Ano10 – Anoctamin-10 in Mus musculus [Q8BH79]

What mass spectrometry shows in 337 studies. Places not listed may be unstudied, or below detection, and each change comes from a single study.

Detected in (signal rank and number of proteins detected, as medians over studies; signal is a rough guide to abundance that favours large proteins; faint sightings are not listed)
• mini-oocytes; #390 of 6000 (1 study)
• small mesenteric artery; #200 of 1100 (1 study)
• superior mesenteric artery; #510 of 2400 (1 study)
• Hoxb8-derived neutrophils; #840 of 3900 (1 study)
• morula; #780 of 3300 (1 study)
• lung fibroblasts; #1200 of 7100 (1 study)
• cortical astrocytes; #1200 of 6500 (1 study)
• full-grown oocytes; #820 of 3200 (2 studies, 640 to 1000)
• gonadal adipose tissue; #1200 of 6400 (1 study)
• gonadal white adipocytes; #1300 of 7600 (1 study)
• oocytes and preimplantation embryos; #790 of 2600 (1 study)
• gonadal white adipose tissue; #500 of 1000 (1 study)
• germinal vesicle oocytes; #1000 of 3800 (2 studies)
• cerebral microvessels; #800 of 2300 (1 study)
• quadriceps muscle; #970 of 3100 (3 studies, 450 to 1700)
• thoracic aorta; #1600 of 7900 (1 study)
• KP-1 cells; #1100 of 3600 (1 study)
• subcutaneous adipose tissue; #1400 of 6200 (2 studies, 1000 to 1900)
• intestinal smooth muscle; #580 of 960 (1 study)
• colon epithelium (Mus musculus with Citrobacter rodentium); #1500 of 6300 (1 study)
• lymph node fibroblastic reticular cells; #1000 of 2800 (1 study)
• extensor digitorum longus muscle; #1100 of 3400 (2 studies, 920 to 1300)
• 2-cell embryo; #840 of 1800 (2 studies, 740 to 930)
• calvarial osteoblasts; #1400 of 4800 (1 study)
• bone marrow neutrophils; #1300 of 4000 (3 studies, 1100 to 1700)
• oocytes; #1200 of 3600 (4 studies, 1100 to 3800)
• 4-cell embryo; #940 of 2000 (3 studies, 710 to 3000)
• lung neutrophils; #1300 of 4200 (1 study)
• large intestine; #1800 of 7300 (1 study)
• B16 cells; #1600 of 5600 (1 study)
• gastrocnemius muscle; #1300 of 3800 (4 studies, 800 to 1600)
• 1-cell embryo; #950 of 2000 (2 studies, 840 to 1100)
• intestinal crypt (Paneth cell-enriched); #670 of 1000 (1 study)
• tendon; #1300 of 3600 (1 study)
• liver-recruited macrophages; #1500 of 4600 (1 study)
• visceral adipose tissue; #1800 of 6300 (2 studies, 1000 to 2500)
• round spermatids; #1700 of 6100 (2 studies, 1500 to 2000)
• colon epithelial cells; #1700 of 5800 (4 studies, 1300 to 2100)
• C2C12 cells; #1900 of 7200 (1 study)
• skeletal muscle fibers; #940 of 1700 (2 studies)
• KPK cells; #1400 of 3700 (1 study)
• aortic root; #1200 of 2400 (1 study)
• epididymal white adipose tissue; #1800 of 5500 (4 studies, 1000 to 2500)
• flexor digitorum brevis muscle; #1000 of 1700 (1 study)
• Th17 cells; #1900 of 6000 (1 study)
• NSC-34 cells; #2000 of 6300 (1 study)
• C2C12 myotubes; #1900 of 5400 (2 studies)
• GT1-7 cells; #1600 of 3700 (1 study)
• Paneth cells (Mus musculus with Salmonella enterica); #1700 of 4600 (1 study)
• tenocytes; #2100 of 6200 (1 study)
• skeletal muscle; #1500 of 3300 (11 studies, middle half 1200 to 1900)
• metaphase II oocytes; #1100 of 1600 (1 study)
• N9 microglia; #2100 of 6300 (1 study)
• sperm; #1800 of 4200 (3 studies, 1400 to 2300)
• adipose tissue; #2200 of 6500 (1 study)
• glomeruli; #2700 of 9700 (1 study)
• kidney glomerulus; #2600 of 8800 (1 study)
• B16-F10 cells; #2400 of 7400 (1 study)
• Paneth cells; #1900 of 4600 (1 study)
• triceps brachii muscle; #1300 of 2000 (1 study)
• pancreatic cancer cells; #2400 of 7100 (1 study)
• soleus muscle; #2000 of 4800 (5 studies, 1100 to 2500)
• sciatic nerve; #2400 of 6700 (4 studies, 1800 to 2600)
• podocytes; #2200 of 5500 (2 studies, 2100 to 2200)
• bEnd.3 cells; #2200 of 5300 (2 studies, 1900 to 2400)
• tibialis anterior muscle; #1500 of 2500 (2 studies, 1300 to 1700)
• spinal cord stem cell cultures; #2600 of 7700 (1 study)
• Th2 cells; #2600 of 7200 (1 study)
• mixed forebrain culture; #1700 of 3300 (1 study)
• cancer-associated fibroblasts; #2300 of 5500 (1 study)
• blood myeloid cells; #2400 of 6000 (1 study)
• pericytes; #2200 of 5000 (1 study)
• mesangial cells; #1800 of 3500 (1 study)
• muscle; #1800 of 3500 (2 studies, 1400 to 2200)
• fibroblasts; #2500 of 6400 (2 studies, 1700 to 3200)
• subcutaneous white adipose tissue; #2400 of 6100 (3 studies, 1300 to 2800)
• lung; #2500 of 6300 (13 studies, middle half 2000 to 3000)
• bone marrow-derived dendritic cells; #1800 of 3200 (1 study)
• forebrain; #2700 of 7600 (1 study)
• pancreas; #2700 of 7400 (2 studies, 2600 to 2900)
• brain endothelial cells; #2100 of 4300 (5 studies, 1400 to 2800)
• brown adipose tissue; #2200 of 4700 (7 studies, 1300 to 3100)
• embryonic fibroblasts; #2600 of 6500 (17 studies, middle half 2200 to 3200)
• proximal colon; #2500 of 5900 (1 study)
• nucleus pulposus; #2200 of 4300 (1 study)
• intestinal epithelial cells; #2800 of 7300 (1 study)
• pancreatic islets; #2800 of 7200 (4 studies, 2300 to 3400)
• small intestine; #2600 of 6000 (2 studies, 2300 to 2900)
• skin fibroblasts; #2400 of 5400 (1 study)
• muscle-tendon junction; #2000 of 3400 (1 study)
• cultured microglia; #2900 of 7000 (1 study)
• cortical neurons; #3000 of 7700 (2 studies, 2400 to 3600)
• testis; #2800 of 6600 (4 studies, 2600 to 3100)
• astrocytes; #2900 of 6800 (2 studies, 2300 to 3400)
• right atrium; #2600 of 5500 (2 studies, 2500 to 2700)
• LLC cells; #2600 of 5500 (1 study)
• cardiomyocytes; #2700 of 5800 (2 studies, 1700 to 3700)
• diaphragm; #2800 of 6100 (1 study)
• submandibular gland; #2100 of 3600 (1 study)
• intestine; #2600 of 5300 (2 studies, 1800 to 3400)
• Y1 cells; #2100 of 3400 (1 study)
• 8-cell embryo; #2200 of 3900 (2 studies, 1100 to 3400)
• left atrium; #2600 of 5300 (2 studies, 2500 to 2800)
• NCU10K cells; #2200 of 3600 (1 study)
• small intestine epithelium; #2400 of 4200 (2 studies, 2300 to 2500)
• kidney tubules; #3000 of 6600 (1 study)
• immortalized bone marrow-derived macrophages; #2600 of 5100 (1 study)
• NIH-3T3 cells; #2600 of 4900 (5 studies, 1700 to 3700)
• stomach; #3300 of 7700 (3 studies, 1700 to 3800)
• splenic red pulp macrophages; #3000 of 6400 (1 study)
• dorsal root ganglion; #3300 of 7900 (3 studies, 1500 to 3600)
• cecum; #2500 of 4200 (1 study)
• distal colon; #2900 of 6000 (1 study)
• Neuro-2a cells; #3200 of 7200 (2 studies, 2900 to 3500)
• colon; #2700 of 4800 (7 studies, 1500 to 3700)
• naive CD4+ T cells; #2600 of 4500 (1 study)
• liver endothelial cells; #2500 of 4100 (1 study)
• sublingual gland; #2400 of 3900 (1 study)
• hippocampal neurons; #3400 of 7300 (2 studies, 3000 to 3800)
• ileum; #3100 of 6100 (1 study)
• late 2-cell embryo; #2900 of 5200 (2 studies, 2500 to 3200)
• spleen; #3600 of 8100 (7 studies, 2000 to 5600)
• glomerular endothelial cells; #2500 of 4000 (1 study)
• jejunum; #3500 of 7600 (2 studies, 3000 to 4000)
• bone marrow; #3500 of 7600 (2 studies, 3200 to 3700)
• cortex; #3300 of 6700 (1 study)
• LM3 cells; #3000 of 5800 (1 study)
• paw skin; #3300 of 6900 (2 studies, 3100 to 3600)
• Hepa 1-6 cells; #3100 of 6100 (2 studies, 1600 to 4700)
• MEF cells; #2900 of 5100 (1 study)
• osteoclasts; #2400 of 3500 (1 study)
• MII oocytes; #3000 of 5200 (3 studies, 720 to 3100)
• MIN6 cells; #3800 of 8300 (1 study)
• spinal cord neural stem cells; #3100 of 5400 (1 study)
• primary neurons; #4000 of 9200 (1 study)
• thalamus; #4000 of 8800 (1 study)
• liver sinusoidal endothelial cells; #3400 of 6500 (1 study)
• microglia; #3500 of 6700 (6 studies, 2900 to 4200)
• late 1-cell embryo; #3100 of 5200 (2 studies, 2800 to 3400)
• B cells; #3600 of 7000 (2 studies, 3000 to 4100)
• bone marrow-derived macrophages; #3400 of 6300 (5 studies, 2400 to 5200)
• macrophages; #3200 of 5500 (2 studies, 3100 to 3300)
• cortico-hippocampal neurons; #2700 of 4000 (1 study)
• glomerulus; #3700 of 7400 (2 studies, 3100 to 4300)
• heart left ventricle; #3100 of 5100 (2 studies, 2900 to 3300)
• hypothalamus; #3500 of 6300 (5 studies, 1100 to 4400)
• aorta; #2900 of 4400 (3 studies, 2200 to 3200)
• peritoneal macrophages; #3600 of 6800 (1 study)
• preosteoclasts; #3300 of 5600 (1 study)
• kidney; #3600 of 6600 (12 studies, middle half 3200 to 4400)
• gastric epithelial cells; #3000 of 4400 (1 study)
• hippocampus; #3600 of 6500 (9 studies, middle half 3000 to 4500)
• J774A.1 cells; #3500 of 5900 (1 study)
• primary myoblasts; #3500 of 6000 (1 study)
• ML-1 cells; #3800 of 7100 (1 study)
• activated CD4+ T cells; #3200 of 4800 (1 study)
• brain; #3500 of 6000 (19 studies, middle half 2900 to 3900)
• E0771 cells; #3600 of 6000 (1 study)
• cerebral cortex; #4000 of 7600 (2 studies, 3800 to 4300)
• CD8+ T cells; #3800 of 6700 (4 studies, 2900 to 4000)
• ovary; #3900 of 6900 (2 studies, 3400 to 4500)
• cerebellum; #3800 of 6600 (3 studies, 3400 to 4100)
• RAW264.7 cells; #3600 of 5700 (2 studies, 3400 to 3800)
• cytotoxic T cells; #3900 of 6800 (3 studies, 3500 to 4100)
• thymus; #4300 of 7900 (2 studies, 4200 to 4300)
• hepatoma cells; #4500 of 8600 (1 study)
• spermatocytes; #4000 of 7000 (1 study)
• spinal cord macrophages; #4400 of 8400 (1 study)
• hepatocytes; #4100 of 7100 (2 studies, 3900 to 4300)
• BV-2 cells; #4100 of 7100 (2 studies, 3500 to 4600)
• heart; #3400 of 4900 (3 studies, 2200 to 4400)
• MH22a cells; #3900 of 6300 (1 study)
• T cells; #4100 of 6800 (2 studies, 3900 to 4200)
• liver; #4100 of 6900 (24 studies, middle half 3500 to 4600)
• hematopoietic progenitor cells; #4000 of 6600 (1 study)
• prefrontal cortex; #3700 of 5600 (2 studies, 3100 to 4400)
• striatum; #4400 of 7800 (3 studies, 3900 to 4600)
• embryo head; #4300 of 7400 (1 study)
• blood progenitor cells; #4600 of 8300 (1 study)
• IMG microglial cells; #4600 of 8100 (1 study)
• BMA3.1A7 cells; #3800 of 5500 (1 study)
• muscle stem cells; #4000 of 5900 (2 studies, 3400 to 4600)
• spermatogonia; #4400 of 7300 (1 study)
• small cell lung cancer cells; #4000 of 5700 (1 study)
• MutuDC cells; #4400 of 6400 (1 study)
• forearm bone; #4400 of 6400 (1 study)
• CD4+ T cells; #4700 of 7100 (3 studies, 4200 to 4900)
• lymph node T cells; #4900 of 7000 (1 study)
• activated B cells; #5300 of 7800 (2 studies, 4900 to 5700)
• mammary xenograft tumor (Homo sapiens with Mus musculus); #5700 of 8300 (1 study)

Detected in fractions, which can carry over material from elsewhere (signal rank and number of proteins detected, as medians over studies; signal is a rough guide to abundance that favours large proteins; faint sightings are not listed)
• urinary bladder, integral membranes; #150 of 1800 (1 study)
• adipocytes, extracellular vesicles; #180 of 1800 (1 study)
• skeletal muscle, integral membranes; #200 of 1100 (1 study)
• intestine, integral membranes; #320 of 1900 (1 study)
• B16-F10 cells, protein aggregates; #300 of 1400 (1 study)
• lung, extracellular vesicles; #490 of 2600 (1 study)
• GT1-7 cells, light organelle pellet; #600 of 3500 (1 study)
• lung, integral membranes; #480 of 2200 (1 study)
• spleen, integral membranes; #550 of 2200 (1 study)
• GT1-7 cells, mitochondria; #780 of 3400 (1 study)
• C2C12 cells, nucleus; #1100 of 5800 (1 study)
• gastrocnemius muscle, soluble fraction; #990 of 4300 (1 study)
• brain and spinal cord, myelin; #1200 of 4400 (1 study)
• brain microvessels, microvascular fragments; #1900 of 9100 (1 study)
• small intestinal epithelial cells, membranes; #1900 of 6400 (1 study)
• gonadal white adipocytes, culture medium; #1900 of 6900 (1 study)
• bone marrow, membranes; #2400 of 8500 (1 study)

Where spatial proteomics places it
• endoplasmic reticulum (UniProt gives cell membrane); cortical neurons

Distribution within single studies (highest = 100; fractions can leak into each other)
• right atrium 100, left atrium 76, right ventricle 26, left ventricle 18
• cultured microglia 100, microglia 49, BV-2 cells 29
• gonadal adipose tissue 100, subcutaneous white adipose tissue 88, stomach 60, lung 54, down to kidney 14
• sciatic nerve 100, dorsal root ganglion 39, paw skin 29, dorsal spinal cord 25
• fractions of neural stem cells: nucleus 100, whole 54, cytosol 28
• fractions of 4T1 cells: 2800 g pellet 100, blebbisomes 71, motile vesicles 40, large extracellular vesicles 31, down to small extracellular vesicles 5

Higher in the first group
• primary B cells from mouse lymph nodes | MYCi361 vs untreated, both activated | 1.8× (n=3)
• C2C12 mouse myotubes | sorafenib vs DMSO | 2.2× (n=3)
• CD8 T cells from spleen of mice | Ant2 knockout vs wild type | quantified only in Ant2 knockout (n=5)
• mouse embryonic fibroblasts and early iPSC colonies during reprogramming with Yamanaka factors | CYLD-deficient vs wild-type, day 3 of reprogramming | 2.1× (n=3)
• mouse embryonic fibroblasts and early iPSC colonies during reprogramming with Yamanaka factors | CYLD-deficient vs wild-type, day 4 of reprogramming | 1.6× (n=3)
• mouse EPP2 pancreatic cancer cells with doxycycline-induced Cas9 | Ctu1 knockout vs control, both with 50 nM rapamycin | 1.8× (n=5)
• mouse EPP2 pancreatic cancer cells with doxycycline-induced Cas9 | Elp3 knockout vs control, both with 50 nM rapamycin | 1.8× (n=5)
• mouse EPP2 pancreatic cancer cells with doxycycline-induced Cas9 | 50 nM rapamycin (40 h) vs DMSO in Ctu1 knockout cells | 1.6× (n=5)
• mouse embryonic stem cell-derived gastruloids | 120 h vs 0 h | quantified only in 120 h (n=3)
• neutrophils differentiated from mouse Hoxb8 cells for 4 days vs mouse Hoxb8 cell-derived progenitors, before differentiation | day 4 neutrophils vs day 0 progenitors, control cells | 17× (n=3)
• mouse kidney medullary (KM) cells | ethanol vs untreated, in Bbs4 knockout cells | quantified only in Bbs4 KO EtOH (n=3)
• Slc33a1 knockout KPK mouse lung cancer cells | Slc33a1 knockout with empty vector vs Slc33a1 cDNA add-back | 1.4× (n=3)
• liver of male C57BL/6 mice | CCl4 vs olive oil control | 1.3× (n=3)
• livers of adult female mice after 24 h fasting | hepatocyte Tsc1 knockout with RagA GTP vs wild type | 1.7× (n=4)
• liver of mice | liver-specific Lonp1 knockout vs wild type | 1.9× (n=3)
• cytoplasmic fraction of livers from 3-month-old C57BL/6 mice | hepatocyte-specific Atg7 knockout vs control | 12×
• cytoplasmic fraction of livers from 3-month-old C57BL/6 mice | hepatocyte Atg7 knockout with p62 S351A vs control | 7.7×
• cytoplasmic fraction of livers from 3-month-old C57BL/6 mice | hepatocyte Atg7 knockout with p62 T352A vs control | 5.7×
• distant normal liver tissue of mice with hepatocellular carcinoma | HCC recurrence vs no recurrence | 2.3× (n=7)
• mouse MH22a hepatoma cells | tirapazamine-resistant subline (kept in 5 µM tirapazamine) vs parental line | 1.4× (n=3)
• oocyte-like cells (mini-oocytes) induced in culture from mouse embryonic stem cells vs fully grown oocytes collected from ovaries of mice | 4F mini-oocytes (day 21) vs in vivo fully grown oocytes | 1.5× (n=3)
• mouse NIH/3T3 fibroblasts | cycloheximide vs control | 1.5× (n=4)
• oocytes isolated from mouse ovaries | postnatal day 5 vs day 2 | 2.8× (n=6)
• pancreatic islets of female mice | beta-cell Vps41 knockout vs floxed control | 2.2× (n=3)
• sorted male germ cells from mouse testis | zygotene vs leptotene spermatocytes | 2.5× (n=3)
• sorted male germ cells from mouse testis | early pachytene vs zygotene spermatocytes | 1.6× (n=3)
• spleen of C57BL/6J mice | 4 weeks vs 1 week of age | 1.9× (n=10)
• subcutaneous white adipose tissue of adult male C57BL/6 mice | high-fat diet vs control diet | 2.3× (n=6)
• subcutaneous white adipose tissue of adult male C57BL/6 mice | high-fat diet in low responders vs control diet | 2× (n=5)

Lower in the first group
• primary B cells from mouse lymph nodes | activated vs naive | 2.1× (n=3)
• CD19+ B cells sorted from lymph nodes of adult C57BL/6 mice | LPS and IL-4 (24 h) vs naive | 1.5× (n=3)
• B cells purified from lymph nodes of adult C57BL/6 mice | anti-CD40 (40 h) vs naive | 2.4× (n=3)
• B cells purified from lymph nodes of adult C57BL/6 mice | anti-CD40 + IL-4 (40 h) vs naive | 3.7× (n=3)
• B cells purified from lymph nodes of adult C57BL/6 mice | anti-IgM (40 h) vs naive | 4.1× (n=3)
• B cells purified from lymph nodes of adult C57BL/6 mice | anti-IgM + anti-CD40 (40 h) vs naive | 4.9× (n=3); this study has 2 more such comparisons
• blastocysts from C57BL/6J female x PWK/PhJ male mice, cultured in vitro from 8-cell embryos vs full-grown oocytes of C57BL/6J female mice | blastocyst vs full-grown oocyte | 18× (n=2)
• CD8+ T cells from wild-type mice | CD3/CD28 stimulation for 48 h vs not stimulated, Foxk1 knockout | 2× (n=4)
• EpCAM+ colonic epithelial cells sorted from distal colon of C57BL/6 mice | wild-type C. rodentium-attached cells (6 dpi) vs uninfected | 1.8× (n=3)
• EpCAM+ colonic epithelial cells sorted from distal colon of C57BL/6 mice | CRM12 C. rodentium-attached cells (6 dpi) vs uninfected | 1.7× (n=3)
• epididymal visceral white adipose tissue of mice | 8 weeks high-fat diet vs 8 weeks regular chow | 2.2× (n=5)
• epididymal visceral white adipose tissue of mice | 4 weeks high-fat diet then 4 weeks chow vs 8 weeks regular chow | 2.4× (n=5)
• gastrocnemius muscle of adult male mice | COX10 knockout vs wild type | 1.5× (n=3)
• intestinal epithelial cells isolated from the colon of mice | wild-type Citrobacter rodentium infection vs uninfected | 1.4× (n=2)
• liver of C57BL/6J mice | 4 weeks vs 1 week of age | 2.6× (n=10)
• cytoplasmic fraction of livers from 3-month-old C57BL/6 mice | p62 T352A knock-in vs p62 wild type, both with hepatocyte Atg7 knockout | 2.6×
• superior mesenteric artery of 14-week-old mice | smooth muscle-specific LRP1 knockout vs wild type | 2.7× (n=4)

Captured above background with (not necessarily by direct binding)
• streptavidin pull-downs of V5-FZD4-BioID from mouse bEnd.3 brain endothelial cells vs streptavidin pull-downs of GFP-BioID from mouse bEnd.3 brain endothelial cells | FZD4-BioID pull-down vs GFP-BioID pull-down | 3.2× (n=2)

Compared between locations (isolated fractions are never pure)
• extracellular vesicles from mouse 4T1 breast cancer cells | MoVes vs small EVs | 9.1× higher (n=3)
• Mus musculus | brain capillary fraction vs whole brain lysate | 3.4× higher (n=4)
• Mus musculus | isolated brain endothelial cells vs full brain tissue | 4.3× higher (n=4)
• Mus musculus | cTECs vs mTECs | 1.3× lower (n=3)
• Mus musculus | dorsal spinal cord vs dorsal root ganglia | 1.5× lower (n=6)
• heart tissue of mice | left atrium vs left ventricle | 4.2× higher (n=3)
• Mus musculus | liver vs brain | 1.3× lower (n=2)
• Mus musculus | mesangial cells vs endothelial cells | 1.6× higher (n=5)
• mouse neural stem cells | nucleus vs cytosol | 3.5× higher (n=4)
• heart tissue of mice | right atrium vs right ventricle | 3.8× higher (n=3)